**Pseudomonas putida potA, Spermidine/putrescine import ATP-binding protein PotA**

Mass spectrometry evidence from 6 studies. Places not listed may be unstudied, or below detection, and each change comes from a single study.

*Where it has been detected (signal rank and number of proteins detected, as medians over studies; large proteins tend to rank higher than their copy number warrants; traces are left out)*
cultured cells | rank 930 of 2200 (6 studies, 310 to 1500)

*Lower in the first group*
L-malate added to D-alanine vs D-alanine alone — engineered Pseudomonas putida KT2440 strain grown in M9 minimal medium — 3.3-fold (n=3)
isoprenol vs no isoprenol — Pseudomonas putida KT2440 strain HGL0496 cultured in M9 glucose medium — 6.8-fold (n=3)
isoprenol vs no isoprenol — Pseudomonas putida KT2440 strain HGL0500 cultured in M9 glucose medium — 9.9-fold (n=3)